Title: Macaca mulatta EFHD2, EF-hand domain family member D2 [F6UUX9]

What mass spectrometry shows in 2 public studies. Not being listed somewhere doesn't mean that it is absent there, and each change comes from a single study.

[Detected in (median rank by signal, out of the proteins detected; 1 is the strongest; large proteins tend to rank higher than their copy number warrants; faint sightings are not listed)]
- frontal pole [#890 of 6000 (1 study)]
- entorhinal cortex [#440 of 1300 (1 study)]
- spleen [#1000 of 6400 (1 study)]
- primary visual cortex [#460 of 1200 (1 study)]
- dorsolateral prefrontal cortex [#460 of 1100 (1 study)]
- superior temporal gyrus [#1100 of 6000 (1 study)]
- ileocecum [#1100 of 5300 (1 study)]
- supramarginal gyrus [#1200 of 6200 (1 study)]
- duodenum [#1300 of 5900 (1 study)]
- hippocampus [#1300 of 5800 (1 study)]
- pancreas [#1300 of 5300 (1 study)]
- uterus [#1500 of 4800 (1 study)]
- hypothalamus [#1700 of 6100 (1 study)]
- liver [#1600 of 4900 (1 study)]
- thymus [#2000 of 6800 (1 study)]
- fallopian tube [#2300 of 6400 (1 study)]
- facial skin [#1800 of 3400 (1 study)]
- pituitary gland [#2800 of 7200 (1 study)]
- ovary [#2300 of 4400 (1 study)]
- stomach [#2900 of 6600 (1 study)]
- cecum [#3300 of 6500 (1 study)]
- aortic arch [#3000 of 4800 (1 study)]
- skin of back [#3600 of 5300 (1 study)]
- adrenal gland [#4100 of 7100 (1 study)]
- lung [#3900 of 6200 (1 study)]